## C1rl, Complement C1r subcomponent-like protein in Mus musculus

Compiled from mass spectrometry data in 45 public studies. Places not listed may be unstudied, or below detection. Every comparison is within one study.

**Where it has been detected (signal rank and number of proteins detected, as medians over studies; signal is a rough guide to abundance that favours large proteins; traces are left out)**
- tear fluid  #420 of 1300 (2 studies, 280 to 550)
- cerebrospinal fluid  #700 of 2200 (1 study)
- saliva  #1600 of 2700 (1 study)
- liver  #3400 of 5900 (34 studies, middle half 3100 to 3800)
- hepatocytes  #4100 of 7100 (2 studies, 3900 to 4200)
- hepatoma cells  #4900 of 8600 (1 study)
- subcutaneous adipose tissue  #5700 of 8700 (1 study)
- visceral adipose tissue  #6000 of 8700 (1 study)
- kidney  #6800 of 11000 (1 study)

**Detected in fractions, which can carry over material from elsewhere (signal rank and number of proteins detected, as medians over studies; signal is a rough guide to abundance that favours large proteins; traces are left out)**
- primary hepatocytes, culture medium  #820 of 2900 (1 study)

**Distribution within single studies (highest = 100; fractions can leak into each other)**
- liver 100, kidney 43, brain 28

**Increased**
- cold (5 °C) vs thermoneutral (30 °C), 3 weeks [subcutaneous white adipose tissue of male C57BL/6J mice]: 1.5x (n=5)
- proximal tubule megalin deletion vs Cre-negative control, before cardiac arrest and CPR [24 h urine collections from adult LRP2(fl/fl);apoE-Cre mice]: 7.2x (n=2)

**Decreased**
- Compound 27 Elovl1 inhibitor (7 days) vs vehicle [membrane fraction of bone marrow cells from INR leukemic mice co-cultured with bone marrow endothelial cells]: 1.8x (n=3)
- hepatocyte Tsc1 knockout with RagA GTP vs wild type [livers of adult female mice after 24 h fasting]: 1.7x (n=4)
- liver-specific Lonp1 knockout vs wild type [liver of mice]: 2.1x (n=3)

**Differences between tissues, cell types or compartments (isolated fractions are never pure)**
- liver vs brain [Mus musculus]: 3.6x higher (n=2)